A0A1D5PQW7 – Uncharacterized protein, Gallus gallus

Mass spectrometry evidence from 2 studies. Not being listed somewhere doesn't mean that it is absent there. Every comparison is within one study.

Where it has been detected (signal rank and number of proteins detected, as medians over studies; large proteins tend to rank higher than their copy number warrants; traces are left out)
  midbrain	no. 2400 of 5800 (1 study)

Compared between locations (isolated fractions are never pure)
  migrasomes (collagen) vs cell body, in Gallus gallus embryo cells: 1.6× lower (n=3)
  migrasomes (trypsin) vs cell body, in Gallus gallus embryo cells: 1.5× lower (n=2)